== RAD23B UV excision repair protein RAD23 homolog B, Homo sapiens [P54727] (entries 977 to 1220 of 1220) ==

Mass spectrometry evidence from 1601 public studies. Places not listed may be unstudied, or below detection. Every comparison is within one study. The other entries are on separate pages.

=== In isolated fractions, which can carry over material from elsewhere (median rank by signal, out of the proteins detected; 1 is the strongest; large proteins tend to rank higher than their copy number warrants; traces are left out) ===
HCT116 cells, culture medium  rank 570 of 2400 (2 studies, 460 to 680)
HD-MB03 cells, nucleus  rank 540 of 2200 (1 study)
vascular smooth muscle cells, extracellular vesicles  rank 730 of 3900 (1 study)
MCF-7 cells, extracellular vesicles  rank 540 of 2000 (3 studies, 97 to 660)
RPE1 cells, DNA-protein cross-links  rank 580 of 2200 (1 study)
fetal cortex cerebroids, cellular CHAPS-soluble fraction  rank 640 of 2700 (1 study)
HUVEC, culture medium  rank 690 of 3100 (1 study)
nasal epithelial cells, mucus  rank 780 of 4000 (1 study)
platelets, secretome  rank 540 of 1900 (1 study)
NBL-S cells, plasma membrane  rank 890 of 4800 (1 study)
kidney organoids, cellular fraction  rank 830 of 4100 (1 study)
SU-DHL-5 cells, chromatin  rank 790 of 3400 (1 study)
brain, sarkosyl-insoluble fraction  rank 680 of 2500 (1 study)
umbilical vein endothelial cells, mitochondria (Homo sapiens with Acinetobacter baumannii)  rank 690 of 2600 (1 study)
cerebral cortex, microvessels  rank 1100 of 6100 (1 study)
HCT116 cells, nucleus  rank 880 of 4100 (2 studies, 510 to 1300)
A549 cells, late endosomes (Homo sapiens with Influenza A virus)  rank 1200 of 7200 (1 study)
KG-1a cells, SMA-resistant membranes  rank 720 of 2700 (1 study)
U2OS cells, chromatin  rank 860 of 3600 (2 studies, 640 to 1100)
cerebral cortex, synaptoneurosomes  rank 1100 of 5400 (1 study)
iPSC-derived cardiac fibroblast matrix, decellularized extracellular matrix  rank 1100 of 5700 (1 study)
bronchial epithelial cells, mucus  rank 910 of 4000 (1 study)
NB-EBC1 cells, plasma membrane  rank 1100 of 5000 (1 study)
HEK293F cells, microsomes  rank 900 of 3500 (1 study)
LNCaP cells, extracellular vesicles  rank 960 of 3800 (1 study)
iPSC-derived motor neurons, synaptosomes  rank 960 of 3300 (1 study)
NGP cells, plasma membrane  rank 1300 of 5500 (1 study)
induced pluripotent stem cells, mitochondria-enriched membranes  rank 990 of 3300 (1 study)
amniotic fluid, extracellular vesicles  rank 1000 of 3400 (1 study)
A549 cells, early endosomes (Homo sapiens with Influenza A virus)  rank 1500 of 7400 (1 study)
spinal cord, synaptoneurosomes  rank 1300 of 5500 (1 study)
HEK293F cells, nucleus  rank 1400 of 5100 (1 study)

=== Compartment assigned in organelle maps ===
cytosol  U2OS cells, NCI-H2009 cells, HFFF2 cells, SGBS adipocytes, SGBS preadipocytes, iNeurons, HaCaT cells, CFBE41o- cells, A549 cells

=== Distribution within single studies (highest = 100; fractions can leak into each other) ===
BT-20 cells 100, T47D cells 91, HCC1419 cells 81, MCF7 cells 80, down to MDA-MB-157 cells 57
SUM185PE cells 100, HCC1937 cells 95, HCC1599 cells 68, BT-549 cells 63, down to MDA-MB-468 cells 49
RKO cells 100, HT-29 cells 58, induced pluripotent stem cells 50
A-498 cells 100, Caki-2 cells 80, ACHN cells 75, Caki-1 cells 56, down to ECRF24 cells 36
UT-7 cells 100, Mono-Mac-6 cells 90, KG-1a cells 86, SD-1 cells 84, down to THP-1 cells 37
A375 cells 100, G-361 cells 89, RPMI-7951 cells 76, SK-MEL-1 cells 75, down to SK-MEL-3 cells 35
fractions of trophectoderm stem cells: whole 100, extracellular vesicles 100
CAL-33 cells 100, SK-N-AS cells 54, HEK293T cells 46, Jurkat cells 37
skull 100, vertebra 79, pelvis 33
adipocytes 100, white adipose tissue 47, stromal vascular fraction 25
SNU-387 cells 100, Hep3B cells 68, Huh7 cells 45, HuH-6 cells 42, down to PLC/PRF/5 cells 15
NCI-H1975 cells 100, MCF7 cells 96, A431 cells 79, BLM cells 75, down to Jurkat cells 38
MIA PaCa-2 cells 100, Panc 10.05 cells 90, HPAC cells 75, SW1990 cells 55, down to AsPC-1 cells 42
SNU-387 cells 100, Hep3B cells 70, PH5CM-LTb1 cells 62, PH5CH-LTm cells 55, down to PLC/PRF/5 cells 15
NCI-H1975 cells culture medium 100, NCI-H1437 cells culture medium 83, NCI-H23 cells culture medium 48
GIN8 cells membranes 100, GIN28 cells membranes 71, GIN31 cells membranes 52, astrocytes membranes 46
CaOV3 cells 100, SK-OV-3 cells 74, A2780 cells 71, NIH:OVCAR-3 cells 70, down to OVSAHO cells 46
fractions of HEK293T cells: whole 100, microsomes 86, REEP5-positive ER membrane vesicles 42

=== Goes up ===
doxycycline-induced EWSR1-FLI1 knockdown vs untreated — human A673 Ewing sarcoma cells with doxycycline-inducible EWSR1-FLI1 shRNA — 1.6-fold (n=3)
osteogenic induction for 14 days vs growth medium (day 0), mock control cells — human ASC/TERT1 adipose-derived mesenchymal stem cells carrying an empty vector — 1.7-fold (n=3)
SARS-CoV-2 infection vs mock — primary human brain astrocytes cultured from healthy cortical tissue — 1.4-fold (n=3)
24 h after induction vs uninduced, both DMSO vehicle — chromatin fraction of human BLaER1 cells — 1.8-fold (n=3)
activated platelet-rich plasma vs platelet-poor plasma — blood plasma fractions of elderly patients after depletion of abundant proteins — 5.1-fold (n=32)
7 days storage vs immediate processing, citrate tube — large extracellular vesicles isolated from blood plasma of healthy adults — 8.1-fold (n=3)
COVID-19 patients vs healthy controls — high-abundance-protein-depleted serum from adult humans — 1.7-fold (n=7)
SARS-CoV-2 infection (24 h) vs mock — human Calu-3 cells — 1.6-fold (n=3)
day 25 vs day 0 of differentiation — human cerebral organoids derived from stem cells — 1.4-fold (n=4)
day 43 vs day 0 of differentiation — human cerebral organoids derived from stem cells — 1.9-fold (n=4)
day 70 vs day 0 of differentiation — human cerebral organoids derived from stem cells — 1.8-fold (n=4)
day 120 vs day 0 of differentiation — human cerebral organoids derived from stem cells — 1.7-fold (n=4)
subarachnoid hemorrhage vs control — cerebrospinal fluid from human patients — 1.5-fold (n=4)
cortical organoids (IDMA medium) vs undifferentiated iPSCs — 10-week cortical organoids differentiated from human induced pluripotent stem cells vs human induced pluripotent stem cells (UCLiOO017-A-1 line) — 1.9-fold (n=3)
embryoid body differentiation vs undifferentiated stem cells — embryoid bodies differentiated from human HS980 embryonic stem cells vs human HS980 embryonic stem cells — 1.6-fold (n=3)
heat shock vs control — crude chromatin fraction of human HEK293 cells — 2.2-fold (n=3)
heat shock followed by recovery vs control — crude chromatin fraction of human HEK293 cells — 1.7-fold (n=3)
Httex1 72Q vs Httex1 16Q — urea-soluble insoluble fraction of human HEK293 cells transfected with huntingtin exon 1 constructs — 76-fold (n=3)
Httex1 72Q-GFP vs GFP alone — urea-soluble insoluble fraction of human HEK293 cells transfected with huntingtin exon 1 constructs — 24-fold (n=3)
DMAG-17 (3 days) vs untreated — proliferative early-passage human IMR90 lung fibroblasts — 1.6-fold (n=3)
induced hepatocytes vs iPSCs, both control — induced hepatocytes differentiated from human iPSCs in culture vs human induced pluripotent stem cells — 1.6-fold (n=5)
day 2 vs day 0 of neuronal differentiation — H9 human embryonic stem cells differentiating into induced neurons by NGN2 induction — 1.3-fold (n=2)
day 4 vs day 0 of neuronal differentiation — H9 human embryonic stem cells differentiating into induced neurons by NGN2 induction — 1.4-fold (n=2)
day 6 vs day 0 of neuronal differentiation — H9 human embryonic stem cells differentiating into induced neurons by NGN2 induction — 1.5-fold (n=2)
day 8 vs day 0 of neuronal differentiation — H9 human embryonic stem cells differentiating into induced neurons by NGN2 induction — 1.5-fold (n=2); this study has 2 more such comparisons
9 days of differentiation vs undifferentiated iPSCs — human iPSC-derived NGN2-induced glial-free excitatory neurons (igNeurons) differentiated from iPSCs — 1.6-fold (n=3)
day 17 of differentiation vs day 0 — human induced pluripotent stem cells differentiated into keratinocytes in culture — 2.7-fold (n=5)
ATP6V1E1 knockdown vs non-targeting control — lysosomes isolated by Lyso-IP from human K562 CRISPRi cells (total lysosomal extract) — 1.4-fold (n=3)
differentiation day 4 (96 h) vs proliferating myoblasts (day -1) — immortalized human KM155C25 skeletal muscle satellite cells — 1.4-fold (n=3)
hepatocellular carcinoma vs intrahepatic cholangiocarcinoma on normal liver — fresh-frozen tumour tissue from patients with liver or bile duct cancers — 2.2-fold (n=6)
palbociclib (7 days) vs DMSO — serum-free culture medium of human MDA-MB-231 breast cancer cells — 1.4-fold (n=3)
day 10 vs day 1 of differentiation, with IGF1 — primary human myotubes differentiated in culture from skeletal muscle myoblasts in serum-free medium — 1.6-fold (n=4)
acinar cell carcinoma vs normal — formalin-fixed paraffin-embedded pancreas tissue from people — 1.5-fold (n=9)
pre-malignant oral lesions vs healthy — saliva from human donors — 2.1-fold (n=11)
10 µM TBBPA vs DMSO (8 days) — in vitro differentiated human SGBS adipocytes — 1.6-fold (n=4)
10 µM TBBPS vs DMSO (8 days) — in vitro differentiated human SGBS adipocytes — 1.9-fold (n=4)
primary ciliary dyskinesia vs cystic fibrosis before therapy — sputum of adults and adolescents — 1.6-fold (n=29)
8 days vs 0 min of differentiation — human pluripotent stem cells differentiating into cerebral organoids — 1.4-fold (n=4)
postoperative leakage vs no leakage, day 1 after surgery — postoperative abdominal drain fluid from patients after pancreatic surgery — 1.5-fold (n=14)
early-onset Alzheimer's disease vs age-matched cognitively unimpaired younger controls — post-mortem middle temporal lobe grey matter from human donors — 1.9-fold (n=11)
Sertoli cell only syndrome vs obstructive azoospermia with normal spermatogenesis — formalin-fixed paraffin-embedded testis biopsies from men with azoospermia — 2-fold (n=9)
TNF plus cycloheximide (24 h) vs before treatment — culture supernatant of human THP-1 cells — quantified only in 24 h (n=4)
squamous cell carcinoma vs basal cell carcinoma — tumour interstitial fluid from human skin tumour biopsies — 1.6-fold (n=7)
TBXT-inhibiting DARPin D4 vs control DARPin E3_5, both with IGFBP3 knockout — human UM-Chor1 chordoma cells expressing Cas9 — 1.5-fold (n=3)
CKD stage 5 vs healthy controls — urine of adult people — 3.5-fold (n=6)

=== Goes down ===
22Rv1 prostate cancer cells vs benign RWPE-1 cells, both in MEM — human 22Rv1 prostate cancer cells vs human RWPE-1 benign prostate epithelial cells — 1.6-fold (n=3)
actinomycin D + nutlin-3a vs untreated — human A549 lung carcinoma cells (lysate) — 1.8-fold (n=3)
adipogenic differentiation (14 days) vs undifferentiated — human bone marrow-derived mesenchymal stromal cells expanded in culture — 3-fold (n=5)
Barrett's esophagus vs normal esophagus — esophageal biopsies from humans — 2.1-fold (n=5)
CSC-enriched spheroids in serum-free 3D culture vs adherent parental cells in serum-containing medium — human HCT116 colorectal cancer cells — 1.7-fold (n=3)
POMGNT1 knockout vs wild type — human HEK293T cells — 1.8-fold (n=5)
MG132 vs DMSO in complete medium — human HEK293T cells — 1.6-fold (n=4)
MG132 vs DMSO in cysteine-free medium — human HEK293T cells — 2.1-fold (n=4)
HCMV infection (72 h) vs mock, in ZAP knockout cells — human HFF-1 foreskin fibroblasts — 1.7-fold (n=4)
miR-940 overexpression vs control pre-miR transfection — human HT-1080 fibrosarcoma cells — 1.6-fold (n=4)
MERS-CoV infection (24 h) vs mock — human Huh7 hepatoma cells — 1.3-fold (n=3)
ATG12 knockout vs wild type — day-12 induced neurons derived from human H9 embryonic stem cells — 1.3-fold (n=3)
iPSC 201B7 vs parental dermal fibroblasts — human induced pluripotent stem cells 201B7 vs human dermal fibroblasts HDF1388 in culture — 2.4-fold (n=3)
day 60 vs day 5 of maturation, cTnC D65A mutant — human iPSC-derived cardiomyocytes — 1.9-fold (n=3)
passage 0 vs day 17 of differentiation — human induced pluripotent stem cells differentiated into keratinocytes in culture — 2.4-fold (n=5)
day 5 vs day 3 of doxycycline-induced NGN3 differentiation — human NGN3-inducible iPSC-derived neurons (NGN3m line) differentiated in culture — 1.7-fold (n=3)
day 7 of differentiation vs day 0 iPSCs — human Ff-I01 iPSCs differentiated into hepatocyte-like cells in 2D culture — 2.1-fold (n=3)
day 9 of differentiation vs day 0 iPSCs — human Ff-I01 iPSCs differentiated into hepatocyte-like cells in 2D culture — 1.5-fold (n=3)
day 11 of differentiation vs day 0 iPSCs — human Ff-I01 iPSCs differentiated into hepatocyte-like cells in 2D culture — 1.3-fold (n=3)
day 13 of differentiation vs day 0 iPSCs — human Ff-I01 iPSCs differentiated into hepatocyte-like cells in 2D culture — 1.4-fold (n=3)
day 17 of differentiation vs day 0 iPSCs — human Ff-I01 iPSCs differentiated into hepatocyte-like cells in 2D culture — 1.6-fold (n=2)
100 nM CG-428 (2 h) vs DMSO — human KM-12 colorectal cancer cells — 1.6-fold (n=3)
long-term estrogen deprivation vs parental regular medium — human MCF7 breast cancer cells — 1.6-fold (n=3)
500 nM brequinar (7 days) vs DMSO — human PaTu-8902 pancreatic cancer cells — 1.4-fold (n=3)
PC3 prostate cancer cells vs benign RWPE-1 cells, both in MEM — human PC3 prostate cancer cells vs human RWPE-1 benign prostate epithelial cells — 2-fold (n=3)
day 18 vs day 0 of neuronal induction, 3D culture — human ReNcell neural stem cells differentiated into neurons — 2-fold (n=2)
retinoic acid in 10% FBS for 6 days vs undifferentiated — human SH-SY5Y neuroblastoma cells — 1.5-fold (n=3)
2 days after wounding vs 1 day after wounding — full-thickness skin biopsies from leg wounds of healthy older adults — 1.6-fold (n=14)
7 days after wounding vs 1 day after wounding — full-thickness skin biopsies from leg wounds of healthy older adults — 1.4-fold (n=14)
EPEC-1 TirAA infection (2 h) vs uninfected — human SNU-C5 colorectal cancer cells — 1.3-fold (n=2)
Semliki Forest virus infection vs mock — human THP-1 cells — 3.3-fold (n=4)
RAD23B siRNA vs non-targeting control siRNA, in etoposide-induced senescent cells — human WI-38 fibroblasts made senescent by etoposide treatment — 2.5-fold (n=4)
RAD23B siRNA vs non-targeting control siRNA, in replicatively senescent cells — human WI-38 fibroblasts replicatively senescent at population doubling level 68 — 1.9-fold (n=4)

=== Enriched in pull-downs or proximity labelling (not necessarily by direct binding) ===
FLAG-AK2 pull-down vs empty vector pull-down, both SDA crosslinked in cells — anti-FLAG pull-downs from human 293 cells transfected with FLAG-AK2 vs anti-FLAG pull-downs from human 293 cells transfected with empty vector — 2.3-fold (n=3)
p62 pull-down vs IgG control, untreated cells — anti-p62 immunoprecipitates from human A549 cells vs IgG control immunoprecipitates from human A549 cells — 3.4-fold (n=4)
FLAG-PLIN5(Δ461-463) pull-down vs FLAG-β-Gal pull-down — anti-FLAG pull-downs from human AC16 cardiomyocytes — quantified only in PLIN5 Δ461-463 IP (n=3)
APEX-KCNK3 pull-down vs YFP or empty-vector control — streptavidin pull-downs of biotinylated proteins from human cells expressing APEX constructs — quantified only in APEX-KCNK3 (n=3)
SpCas9-Flag pull-down vs negative control pull-down — anti-FLAG pull-downs from human DU145 cells — 2.9-fold (n=3)
RNA1.2 sense probe vs antisense probe — lncRNA RAP-MS pull-downs from human foreskin fibroblasts lytically infected with HCMV Toledo — quantified only in RNA1.2 sense (n=2)
HUWE1 pull-down vs IgG control, parental cells — immunoprecipitates from parental human HCT116 cells — quantified only in Parental HUWE1 IP (n=3)
HUWE1 pull-down vs IgG control, HUWE1-WT cells — immunoprecipitates from human HCT116 cells with the wild-type HUWE1 cysteine re-introduced at the endogenous locus — quantified only in WT HUWE1 IP (n=3)
RPN11-tag pull-down vs untagged wild-type control, both crosslinked — streptavidin pull-downs from human HCT116 cells — 26-fold (n=2)
RPN11-biotin pull-down vs untagged wild-type control, not crosslinked — streptavidin pull-downs from human HCT116 cells — 5-fold (n=2)
RPN1-biotin pull-down vs untagged wild-type control, not cross-linked — streptavidin pull-downs from human HCT116 cells — 3.4-fold (n=2)
biotin-tagged PSMB4 pull-down vs untagged wild-type control, both crosslinked — streptavidin pull-downs from in situ SDA-photo-crosslinked human HCT116 cells — 3.8-fold (n=3)
EdU-biotin nascent DNA pull-down vs no biotin-azide control — nascent DNA iPOND pull-downs from human HCT116 cells — quantified only in untreated (n=3)
ubiquitin bait vs empty beads — affinity enrichments from human HEK293 cell extracts — 58-fold (n=3)
pS65-ubiquitin bait vs empty beads — affinity enrichments from human HEK293 cell extracts — 10-fold (n=3)
non-hydrolyzable pS65-ubiquitin bait vs empty beads — affinity enrichments from human HEK293 cell extracts — 22-fold (n=3)
10 µM P4:30 probe vs DMSO without probe — streptavidin pull-downs of probe-labeled proteins from HEK293 cell lysate — 8.7-fold (n=4, technical repeats)
hydroxylamine-treated (S-palmitoylated protein enrichment) vs no hydroxylamine control — acyl-biotin exchange streptavidin pull-downs from human HEK293 cells — quantified only in hydroxylamine (n=4)
mature ISG15 bait vs eDHFR bait, both with interferon-α for 24 h — anti-FLAG Virotrap particle pull-downs from human HEK293T cells — 4.3-fold (n=4)
non-conjugatable ISG15 bait vs eDHFR bait, both with interferon-α for 24 h — anti-FLAG Virotrap particle pull-downs from human HEK293T cells — 3.4-fold (n=4)
ISG15 precursor bait vs eDHFR bait, both with interferon-α for 24 h — anti-FLAG Virotrap particle pull-downs from human HEK293T cells — 3.2-fold (n=4)
ubiquitin pull-down vs empty beads — Strep-Tactin pull-downs from human HEK293T cell lysate — 19-fold (n=3)
Strep-tagged ubiquitin pull-down vs empty beads — Strep-Tactin pull-downs from human HEK293T whole cell extract — 7-fold (n=3)
APEX2-SEC12 vs APEX2 alone, in TECPR2 mutant cells — human 293T cells expressing APEX2 alone or APEX2-tagged ER exit site components — quantified only in MUT SEC12 (n=4)
TMEM192-3xHA vs TMEM192-2xFLAG IP, in parental cells — lysosome immunoprecipitations from human 293T cells expressing tagged TMEM192 — quantified only in PAR HA LysoIP (n=4)
UBXN6 full-length pull-down vs eDHFR control — Virotrap particle anti-FLAG pull-downs from human HEK293T cells — 5.4-fold (n=3)
ZFAND1 full-length pull-down vs eDHFR control — Virotrap particle anti-FLAG pull-downs from human HEK293T cells — 3-fold (n=3)
ZFAND1 N-terminal proteoform pull-down vs eDHFR control — Virotrap particle anti-FLAG pull-downs from human HEK293T cells — 8.3-fold (n=3)
nucleosome pull-down vs empty beads — streptavidin-bead pull-downs from human HEK293T cell lysate — quantified only in nucleosome (n=3)
chromatosome (unmodified H1.2) pull-down vs empty beads — streptavidin-bead pull-downs from human HEK293T cell lysate — quantified only in chromatosome unmodified (n=3)
ZFP36L1 zinc-finger mutant-APEX2 pull-down vs GFP-APEX2 control — streptavidin pull-downs of APEX2-labelled proteins from human HEK293T cells expressing APEX2 fusion constructs — 2.5-fold (n=3)
single-stranded DNA oligomer 033 pull-down vs beads only — lysates of interferon-treated, differentiated HBV-replicating HepG2H1.3 cells, pulled down with streptavidin beads — 2.7-fold (n=4)
double-stranded DNA oligomer 033 pull-down vs beads only — lysates of interferon-treated, differentiated HBV-replicating HepG2H1.3 cells, pulled down with streptavidin beads — 19-fold (n=4)
XPC bait pull-down vs no-bait control, both etoposide-treated — anti-FLAG pull-downs from human MCF10A cells — quantified only in XPC (n=3)
XPC bait pull-down vs no-bait control, both etoposide-treated — anti-FLAG pull-downs from human MCF7 cells — 36-fold (n=3)
XPC bait pull-down vs no-bait control, both etoposide-treated — anti-FLAG pull-downs from human MDA-MB-231 cells — 6300-fold (n=3)
Menin-GFP pull-down vs control agarose beads, VTP-50469 treated cells — nuclear extract pull-downs from human MV4-11 cells expressing doxycycline-induced Menin-GFP — quantified only in VTP Menin-GFP (n=3)
PP-2 probe (5 µM) vs null probe (20 µM) — biotin-azide Neutravidin pull-downs of photo-crosslinked probe-labelled proteins from human SJSA-1 cells — 2.4-fold (n=4)
XPC-GFP pull-down vs GFP-NLS pull-down, both UV-C irradiated — anti-GFP pull-downs from human U2OS (FRT) XPC-knockout cells expressing GFP-tagged proteins — 4700-fold (n=4)
EdU-labelled nascent chromatin capture vs no-EdU control — EdU-labelled nascent chromatin captured by iPOC from human U2OS cells — 2.3-fold (n=6)

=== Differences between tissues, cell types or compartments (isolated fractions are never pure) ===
primary adipocytes vs stromal vascular fraction — Homo sapiens — 4-fold higher (n=7)
anion exchange late peak vs protein extract — guanidine-HCl extracts of thoracic aortic aneurysm tissue from patients — 30-fold lower (n=4)
CAF secretome vs colorectal cancer cell secretome — Homo sapiens culture medium — 1.4-fold lower (n=9)
membrane/organelle fraction vs cytosol, resting cells — Homo sapiens CD4+ T cells — 2.1-fold lower (n=3)
CD8+ T cells vs B cells — Homo sapiens — 1.6-fold lower (n=4)
isolated cerebral vessels vs bulk cortical tissue — cortical brain tissue of healthy adult humans — 4.6-fold lower (n=4)
fibroblastic foci vs IPF alveoli — laser-capture microdissected formalin-fixed lung tissue from humans — 2.8-fold higher (n=12)
fibroblasts vs iPSCs — Homo sapiens — 1.4-fold higher (n=3)
nuclear vs cytoplasmic fraction, mock-infected — Homo sapiens foreskin fibroblasts — 4.5-fold lower (n=3)
nuclear fraction vs cytoplasmic fraction — Homo sapiens HEK293F cells — 2.6-fold lower (n=4)
microsomes vs cell lysate — human HEK293T cells expressing cleavable epitope-tagged SEC61b — 1.4-fold lower (n=3)
HepG2 cells vs PH5CH hepatocytes — Homo sapiens — 1.5-fold lower (n=3)
Huh-7 Lunet hepatoma cells vs HEK293 cells — Homo sapiens — 2-fold higher (n=4)
KURAMOCHI vs CAOV3 cells — Homo sapiens — 1.5-fold lower (n=6)
MCF-7 vs HEK293 cells — Homo sapiens — 4.1-fold higher (n=3)
hSYN1::dTomato+ neurons vs SOX2::EGFP+ progenitors at day 40 — Homo sapiens — 1.3-fold lower (n=3)
PC3 vs 22RV1 cells, both vehicle controls in full medium — Homo sapiens — 1.9-fold lower (n=2)
RKO cells vs iPSCs — Homo sapiens — 2-fold higher (n=3)
skull vs pelvis — Homo sapiens — 2.7-fold higher (n=15)
small extracellular vesicles vs cell lysate — human SW480 colorectal cancer cells — 2.8-fold lower (n=3)
large extracellular vesicles vs cell lysate — human SW480 colorectal cancer cells — 2.2-fold lower (n=3)
small membrane-bound remnants vs cell lysate — human SW480 colorectal cancer cells — 3.7-fold lower (n=3)
small extracellular vesicles vs cell lysate — human SW620 colorectal cancer cells — 4.8-fold lower (n=3)
large extracellular vesicles vs cell lysate — human SW620 colorectal cancer cells — 4.1-fold lower (n=3)
small membrane-bound remnants vs cell lysate — human SW620 colorectal cancer cells — 11-fold lower (n=3)
whole adipose tissue vs stromal vascular fraction — Homo sapiens — 1.9-fold higher (n=7)

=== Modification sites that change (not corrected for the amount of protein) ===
K29 acetylation (P54727): HDAC3 knockout with catalytically inactive HDAC3 vs wild type — human HAP1 cells — 1.4-fold lower (n=3)
K36 ubiquitylation (GlyGly on lysine) (P54727): atrial fibrillation vs sinus rhythm — left atrial appendage tissue of patients undergoing cardiac valve surgery — 1.7-fold lower (n=3)
K60 acetylation (P54727): HDAC3 knockout with catalytically inactive HDAC3 vs wild type — human HAP1 cells — 1.4-fold lower (n=3)
K63 acetylation (P54727): HDAC3 knockout with catalytically inactive HDAC3 vs wild type — human HAP1 cells — 1.4-fold lower (n=3)
S160 phosphorylation (P54727): CT45 siRNA vs control siRNA, untreated — human 59M ovarian cancer cells — 1.8-fold lower (n=4)
S160 phosphorylation (P54727): CT45 siRNA vs control siRNA, carboplatin — human 59M ovarian cancer cells — 1.9-fold lower (n=4)
S160 phosphorylation (P54727): SARS-CoV-2 infection (24 h) vs mock — human A549-ACE2 cells — 2.6-fold higher (n=3)
S160 phosphorylation (P54727): CRP-XL (10 µg/ml, 5 min) vs resting — washed blood platelets from healthy adult volunteers — 1.6-fold higher (n=5)
S160 phosphorylation (P54727): 10% serum (10 min) vs untreated — human cardiac myocytes (HCM) in culture — 2-fold higher (n=4)
S160 phosphorylation (P54727): orthochromatic stage vs polychromatophilic stage — FACS-sorted erythroid cells from in vitro differentiation of human CD34+ hematopoietic stem and progenitor cells — 2-fold higher (n=4)
S160 phosphorylation (P54727): MRTX1257 (24 h) vs DMSO — human NCI-H358 lung cancer cells — 1.5-fold lower (n=4)
S160 phosphorylation (P54727): MRTX1257 (72 h) vs DMSO — human NCI-H358 lung cancer cells — 1.5-fold lower (n=4)
S160 phosphorylation (P54727): advanced heart failure vs non-failing control — left ventricle myocardium of adult humans — 2.6-fold higher (n=8)
S160 phosphorylation (P54727): monkeypox virus infection (24 h) vs mock — human foreskin fibroblast HFF-1 cells — 3.6-fold higher (n=5)
S160 phosphorylation (P54727): calcium ionophore-derived EVs (30 min) vs PBS — human HMEC-1 microvascular endothelial cells — 2.1-fold higher (n=3)
S160 phosphorylation (P54727): activation for 15 min vs unstimulated — human Jurkat T cells — 2.6-fold higher (n=3)
S160 phosphorylation (P54727): activation for 6 h vs unstimulated — human Jurkat T cells — 4.9-fold higher (n=3)
S160 phosphorylation (P54727): activation for 18 h vs unstimulated — human Jurkat T cells — 3-fold higher (n=3)
S160 phosphorylation (P54727): USP7 inhibitor (2 h) vs untreated — human retinal pigment epithelial cells — 1.5-fold higher (n=3)
S160 phosphorylation (P54727): okadaic acid vs untreated — human retinal pigment epithelial cells — 1.5-fold higher (n=3)
S160 phosphorylation (P54727): DYRK1B-SFB overexpression (doxycycline, 36 h) vs DYRK1B control line — human RPE1 epithelial cells — 1.9-fold higher (n=2)
S160 phosphorylation (P54727): SCF (8 min) vs untreated — human skin-derived mast cells cultured from skin — 5.7-fold higher (n=3)
S160 phosphorylation (P54727): SCF (30 min) vs untreated — human skin-derived mast cells cultured from skin — 9-fold higher (n=3)
S160 phosphorylation (P54727): SCF (8 min) vs untreated — human skin-derived mast cells cultured from foreskin tissue — 5.7-fold higher (n=3)
S160 phosphorylation (P54727): SCF (30 min) vs untreated — human skin-derived mast cells cultured from foreskin tissue — 9-fold higher (n=3)
S160 phosphorylation (P54727): 8 days vs 0 min of differentiation — human pluripotent stem cells differentiating into cerebral organoids — 1.5-fold higher (n=4)
S160 phosphorylation (P54727): MRTX1257 (24 h) vs DMSO — human SW837 colorectal cancer cells — 1.4-fold lower (n=4)
S160 phosphorylation (P54727): lipid-tethered Siglec-9 glycopolypeptide vs vehicle, both with LPS for 5 min — CMAS knockout THP-1 macrophages stimulated with LPS — 2-fold higher (n=3)
S166 phosphorylation (P54727): monkeypox virus infection (12 h) vs mock — human foreskin fibroblast HFF-1 cells — 1.8-fold higher (n=5)
S166 phosphorylation (P54727): monkeypox virus infection (24 h) vs mock — human foreskin fibroblast HFF-1 cells — quantified only in MPXV 24 h (n=5)
S166 phosphorylation (P54727): vvDD-IL2 vaccinia virus infection vs mock — human PANC-1 pancreatic carcinoma cells — 1.6-fold higher (n=4)
S171 phosphorylation (P54727): cisplatin for 24 h vs untreated, V5 control cells — human OVCAR5 ovarian cancer cells — 2-fold higher (n=4)
S171 phosphorylation (P54727): cisplatin for 24 h vs untreated, V5-CT45 cells — human OVCAR5 ovarian cancer cells — 2.4-fold higher (n=4)
T155 phosphorylation (P54727): SARS-CoV-2 infection (24 h) vs mock — human A549-ACE2 cells — 4.5-fold higher (n=3)
T155 phosphorylation (P54727): CRP-XL (10 µg/ml, 5 min) vs resting — washed blood platelets from healthy adult volunteers — 1.9-fold higher (n=5)
T155 phosphorylation (P54727): orthochromatic stage vs polychromatophilic stage — FACS-sorted erythroid cells from in vitro differentiation of human CD34+ hematopoietic stem and progenitor cells — 2.4-fold higher (n=4)
T155 phosphorylation (P54727): Salmonella infection (30 min) vs uninfected — human HCT116 cells — 2-fold higher (n=3)
T155 phosphorylation (P54727): Salmonella infection for 2 h vs 30 min — human HCT116 cells — 1.6-fold lower (n=3)
T155 phosphorylation (P54727): monkeypox virus infection (24 h) vs mock — human foreskin fibroblast HFF-1 cells — 3-fold higher (n=5)
T155 phosphorylation (P54727): cisplatin for 24 h vs untreated, V5 control cells — human OVCAR5 ovarian cancer cells — 2.2-fold higher (n=4)
T155 phosphorylation (P54727): cisplatin for 24 h vs untreated, V5-CT45 cells — human OVCAR5 ovarian cancer cells — 3.2-fold higher (n=4)
T155 phosphorylation (P54727): copanlisib (24 h) vs vehicle control (24 h) — human pancreatic ductal adenocarcinoma cells — 2.1-fold higher (n=3)
T155 phosphorylation (P54727): copanlisib plus subasumstat (24 h) vs vehicle control (24 h) — human pancreatic ductal adenocarcinoma cells — 1.9-fold higher (n=3)
T155 phosphorylation (P54727): USP7 inhibitor (2 h) vs untreated — human retinal pigment epithelial cells — 3.9-fold higher (n=3)
T155 phosphorylation (P54727): USP7 inhibitor (4 h) vs untreated — human retinal pigment epithelial cells — 4.5-fold higher (n=2)
T155 phosphorylation (P54727): okadaic acid vs untreated — human retinal pigment epithelial cells — 9.2-fold higher (n=3)
T155 phosphorylation (P54727): 2 µM rosiglitazone vs solvent control — differentiated human SGBS adipocytes at day 12 — 1.8-fold lower (n=4)
T159 phosphorylation (P54727): 2 µM rosiglitazone vs solvent control — differentiated human SGBS adipocytes at day 12 — 2.6-fold lower (n=4)
T162 phosphorylation (P54727): MRTX1257 (24 h) vs DMSO — human MIA PaCa-2 pancreatic cancer cells — 1.7-fold lower (n=4)